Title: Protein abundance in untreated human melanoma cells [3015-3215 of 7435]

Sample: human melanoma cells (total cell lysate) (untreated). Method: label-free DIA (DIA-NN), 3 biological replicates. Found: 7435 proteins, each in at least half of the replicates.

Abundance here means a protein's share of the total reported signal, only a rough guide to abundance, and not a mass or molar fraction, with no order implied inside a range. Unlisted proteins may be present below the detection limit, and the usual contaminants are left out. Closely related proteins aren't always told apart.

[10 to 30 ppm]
AAGAB (Alpha- and gamma-adaptin-binding protein p34); AAMDC (Mth938 domain-containing protein); AAR2 (Protein AAR2 homolog); AARS2 (Alanine--tRNA ligase, mitochondrial); ABRAXAS2 (BRISC complex subunit Abraxas 2); ABT1 (Activator of basal transcription 1); ADAM9 (Disintegrin and metalloproteinase domain-containing protein 9); AGRN (Agrin); AHR (Aryl hydrocarbon receptor); ALCAM (CD166 antigen); ALDH3A2 (Aldehyde dehydrogenase family 3 member A2); ARFGAP3 (ADP-ribosylation factor GTPase-activating protein 3); ARHGEF7 (Rho guanine nucleotide exchange factor 7); ARID1A (AT-rich interactive domain-containing protein 1A); ARRB2 (Beta-arrestin-2); ASL (Argininosuccinate lyase); ATP5F1C (ATP synthase F(1) complex subunit gamma, mitochondrial); ATP5F1D (ATP synthase F(1) complex subunit delta, mitochondrial); BAD (Bcl2-associated agonist of cell death); BAIAP2 (BAR/IMD domain-containing adapter protein 2); BAIAP2L1 (BAR/IMD domain-containing adapter protein 2-like 1); BCAR1 (Breast cancer anti-estrogen resistance protein 1); BCL7C (B-cell CLL/lymphoma 7 protein family member C); BOD1 (Biorientation of chromosomes in cell division protein 1); BORCS6 (BLOC-1-related complex subunit 6); BRAP (BRCA1-associated protein); BRD8 (Bromodomain-containing protein 8); BRI3 (Membrane protein BRI3); BSDC1 (BSD domain-containing protein 1); C17orf75 (Protein Njmu-R1).
CAB39L/CAB39 (Calcium-binding protein 39-like); CAMK2D (Calcium/calmodulin-dependent protein kinase type II subunit delta); CAVIN1 (Caveolae-associated protein 1); CCNK (Cyclin-K); CD200 (OX-2 membrane glycoprotein); CDC123 (Translation initiation factor eIF2 assembly protein); CDC34 (Ubiquitin-conjugating enzyme E2 R1); CEP41 (Centrosomal protein of 41 kDa); CERT1 (Ceramide transfer protein); CHML (Rab proteins geranylgeranyltransferase component A 2); CHMP4A (Charged multivesicular body protein 4a); CIT (Citron Rho-interacting kinase); CLCN3 (H(+)/Cl(-) exchange transporter 3); CNOT2 (CCR4-NOT transcription complex subunit 2); COL4A2 (Collagen alpha-2(IV) chain); COMMD3 (COMM domain-containing protein 3); COMMD5 (COMM domain-containing protein 5); COX4I1 (Cytochrome c oxidase subunit 4 isoform 1, mitochondrial); COX5A (Cytochrome c oxidase subunit 5A, mitochondrial); CPSF1 (Cleavage and polyadenylation specificity factor subunit 1); CT45A6/CT45A5/CT45A7/… (Cancer/testis antigen family 45 member A6); CTR9 (RNA polymerase-associated protein CTR9 homolog); CXorf38 (Uncharacterized protein CXorf38); CYB5R1 (NADH-cytochrome b5 reductase 1); DAG1 (Dystroglycan 1); DARS2 (Aspartate--tRNA ligase, mitochondrial); DCTN4 (Dynactin subunit 4); DCTN5 (Dynactin subunit 5); DHRS11 (Dehydrogenase/reductase SDR family member 11); DNAJB6 (DnaJ homolog subfamily B member 6).
DPCD (Protein DPCD); DPF2 (Zinc finger protein ubi-d4); DTX3L (E3 ubiquitin-protein ligase DTX3L); ECI1 (Enoyl-CoA delta isomerase 1, mitochondrial); EIF1AD (Probable RNA-binding protein EIF1AD); ELP6 (Elongator complex protein 6); ESYT2 (Extended synaptotagmin-2); EXTL2 (Exostosin-like 2); FAM114A1 (Protein NOXP20); FANCI (Fanconi anemia group I protein); FARP2 (FERM, ARHGEF and pleckstrin domain-containing protein 2); FASTKD5 (FAST kinase domain-containing protein 5, mitochondrial); FBXO38 (F-box only protein 38); FGD4 (FYVE, RhoGEF and PH domain-containing protein 4); FIP1L1 (Pre-mRNA 3'-end-processing factor FIP1); FKBP8 (Peptidyl-prolyl cis-trans isomerase FKBP8); FSTL1 (Follistatin-related protein 1); GLS2 (Glutaminase liver isoform, mitochondrial); GSTM4 (Glutathione S-transferase Mu 4); H2AC21 (Histone H2A type 2-B); HACL1 (2-hydroxyacyl-CoA lyase 1); HDAC3 (Histone deacetylase 3); HDGFL2 (Hepatoma-derived growth factor-related protein 2); HDHD2 (Haloacid dehalogenase-like hydrolase domain-containing protein 2); HEBP2 (Heme-binding protein 2); HMGN5 (High mobility group nucleosome-binding domain-containing protein 5); HNMT (Histamine N-methyltransferase); HS1BP3 (HCLS1-binding protein 3); HSD17B11 (Estradiol 17-beta-dehydrogenase 11); INTS10 (Integrator complex subunit 10).
INTS3 (Integrator complex subunit 3); INTS8 (Integrator complex subunit 8); ISOC2 (Isochorismatase domain-containing protein 2); IVD (Isovaleryl-CoA dehydrogenase, mitochondrial); KBTBD2 (Kelch repeat and BTB domain-containing protein 2); KIF16B (Kinesin-like protein KIF16B); LGMN (Legumain); LYAR (Cell growth-regulating nucleolar protein); MAP2K4 (Dual specificity mitogen-activated protein kinase kinase 4); MAP3K4 (Mitogen-activated protein kinase kinase kinase 4); MARK2 (Serine/threonine-protein kinase MARK2); MBD3 (Methyl-CpG-binding domain protein 3); MED4 (Mediator of RNA polymerase II transcription subunit 4); MFSD12 (Major facilitator superfamily domain-containing protein 12); MKI67 (Proliferation marker protein Ki-67); MOGS (Mannosyl-oligosaccharide glucosidase); MPG (DNA-3-methyladenine glycosylase); MRPL53 (Large ribosomal subunit protein mL53); MSMO1 (Methylsterol monooxygenase 1); MSRA (Mitochondrial peptide methionine sulfoxide reductase); MTR (Methionine synthase); MVD (Diphosphomevalonate decarboxylase); MZT2B (Mitotic-spindle organizing protein 2B); NCAPG2 (Condensin-2 complex subunit G2); NCEH1 (Neutral cholesterol ester hydrolase 1); NHP2 (H/ACA ribonucleoprotein complex subunit 2); NOL7 (U3 small nucleolar RNA-associated protein NOL7); NPEPL1 (Probable aminopeptidase NPEPL1); NQO2 (Ribosyldihydronicotinamide dehydrogenase [quinone]); NR3C1 (Glucocorticoid receptor).
NUP43 (Nucleoporin Nup43); OCRL (Inositol polyphosphate 5-phosphatase OCRL); PANK4 (4'-phosphopantetheine phosphatase); PARP12 (Protein mono-ADP-ribosyltransferase PARP12); PARP14 (Protein mono-ADP-ribosyltransferase PARP14); PC (Pyruvate carboxylase, mitochondrial); PCM1 (Pericentriolar material 1 protein); PDF (Peptide deformylase, mitochondrial); PDS5B (Sister chromatid cohesion protein PDS5 homolog B); PELP1 (Proline-, glutamic acid- and leucine-rich protein 1); PGGT1B (Geranylgeranyl transferase type-1 subunit beta); PI4KA (Phosphatidylinositol 4-kinase alpha); PML (Protein PML); POLR3F (DNA-directed RNA polymerase III subunit RPC6); PPIP5K2 (Inositol hexakisphosphate and diphosphoinositol-pentakisphosphate kinase 2); PPP6R2 (Serine/threonine-protein phosphatase 6 regulatory subunit 2); PRRC2B (Protein PRRC2B); PSMD10 (26S proteasome non-ATPase regulatory subunit 10); PTGR2 (Prostaglandin reductase 2); PTPRJ (Receptor-type tyrosine-protein phosphatase eta); PTRHD1 (Putative peptidyl-tRNA hydrolase PTRHD1); QTRT2 (Queuine tRNA-ribosyltransferase accessory subunit 2); R3HDM1 (R3H domain-containing protein 1); RAB12 (Ras-related protein Rab-12); RAB34 (Ras-related protein Rab-34); RABEP1 (Rab GTPase-binding effector protein 1); RABEPK (Rab9 effector protein with kelch motifs); RAD18 (E3 ubiquitin-protein ligase RAD18); RAF1 (RAF proto-oncogene serine/threonine-protein kinase); RAP2B (Ras-related protein Rap-2b).
RBPMS (RNA-binding protein with multiple splicing); RELL1 (RELT-like protein 1); RIOX1 (Ribosomal oxygenase 1); RIOX2 (Ribosomal oxygenase 2); RMND5A (E3 ubiquitin-protein transferase RMND5A); RNF167 (E3 ubiquitin-protein ligase RNF167); RPAIN (RPA-interacting protein); RPL37 (Large ribosomal subunit protein eL37); SACM1L (Phosphatidylinositol-3-phosphatase SAC1); SAP30BP (SAP30-binding protein); SEPHS2 (Selenide, water dikinase 2); SIRPB1/SIRPA (Signal-regulatory protein beta-1); SIRT2 (NAD-dependent protein deacetylase sirtuin-2); SLC12A9 (Solute carrier family 12 member 9); SLC25A11 (Mitochondrial 2-oxoglutarate/malate carrier protein); SLC4A1AP (Kanadaptin); SMARCA5 (SWI/SNF-related matrix-associated actin-dependent regulator of chromatin subfamily A member 5); SRA1 (Steroid receptor RNA activator 1); SRCAP (Helicase SRCAP); ST3GAL6 (Type 2 lactosamine alpha-2,3-sialyltransferase); STAM2 (Signal transducing adapter molecule 2); STRN3 (Striatin-3); SUZ12 (Polycomb protein SUZ12); SYVN1 (E3 ubiquitin-protein ligase synoviolin); TAB1 (TGF-beta-activated kinase 1 and MAP3K7-binding protein 1); TAX1BP1 (Tax1-binding protein 1); TBC1D22A (TBC1 domain family member 22A); TDRD3 (Tudor domain-containing protein 3); TFDP1 (Transcription factor Dp-1); THADA (tRNA (32-2'-O)-methyltransferase regulator THADA).
THEM6 (Protein THEM6); THTPA (Thiamine-triphosphatase); TIMM44 (Mitochondrial import inner membrane translocase subunit TIM44); TIMM50 (Mitochondrial import inner membrane translocase subunit TIM50); TJP1 (Tight junction protein 1); TLE3 (Transducin-like enhancer protein 3); TNC (Tenascin); TOMM70 (Mitochondrial import receptor subunit TOM70); TRIM3 (Tripartite motif-containing protein 3); TRMT10C (tRNA methyltransferase 10 homolog C); TTYH2 (Protein tweety homolog 2); UBR1 (E3 ubiquitin-protein ligase UBR1); UCK1 (Uridine-cytidine kinase 1); UGGT2 (UDP-glucose:glycoprotein glucosyltransferase 2); UTP4 (U3 small nucleolar RNA-associated protein 4 homolog); VAPB (Vesicle-associated membrane protein-associated protein B/C); VDAC2 (Non-selective voltage-gated ion channel VDAC2); WDFY3 (WD repeat and FYVE domain-containing protein 3); WDR13 (WD repeat-containing protein 13); YES1 (Tyrosine-protein kinase Yes); ZNHIT3 (Zinc finger HIT domain-containing protein 3).